# Mycolicibacterium smegmatis Carboxylic ester hydrolase (MSMEG_3667)

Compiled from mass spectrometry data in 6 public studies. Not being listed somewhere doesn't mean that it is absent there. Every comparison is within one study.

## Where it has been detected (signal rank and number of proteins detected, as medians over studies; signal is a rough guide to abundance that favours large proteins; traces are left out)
• cultured cells [#1000 of 3200 (6 studies, 810 to 1300)]

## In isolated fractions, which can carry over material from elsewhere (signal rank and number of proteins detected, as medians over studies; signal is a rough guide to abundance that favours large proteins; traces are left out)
• cultured cells, ribosomes [#440 of 3100 (1 study)]

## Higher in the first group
• heat shock 45 °C for 3 h vs 37 °C, wild type — Mycolicibacterium smegmatis MC2 155 cultures grown in 7H9 medium — 2x (n=3)